PA14_35470 (XRE family transcriptional regulator), Pseudomonas aeruginosa

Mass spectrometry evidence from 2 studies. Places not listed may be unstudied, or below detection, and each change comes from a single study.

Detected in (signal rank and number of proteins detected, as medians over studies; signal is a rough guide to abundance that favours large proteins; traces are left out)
cultured cells [#2500 of 4400 (1 study)]

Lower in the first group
10 µM calprotectin vs untreated — Pseudomonas aeruginosa PA14 cells grown in metal-replete chemically defined medium — 1.6× (n=5)
nutrient-replete growth vs 48 h nitrogen starvation — Pseudomonas aeruginosa UCBPP-PA14 cells in MOPS minimal medium — 2.8× (n=4)